Bos taurus Neurotrimin (NTM)

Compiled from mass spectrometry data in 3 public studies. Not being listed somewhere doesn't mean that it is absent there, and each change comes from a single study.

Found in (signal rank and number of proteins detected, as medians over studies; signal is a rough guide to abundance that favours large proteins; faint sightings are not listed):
- vitreous humor: rank 240 of 1200 (1 study)
- cerebral cortex: rank 800 of 1200 (1 study)

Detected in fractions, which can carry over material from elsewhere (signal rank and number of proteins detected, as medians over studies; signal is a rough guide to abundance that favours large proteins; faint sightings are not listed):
- rod outer segments, membranes: rank 190 of 2900 (1 study)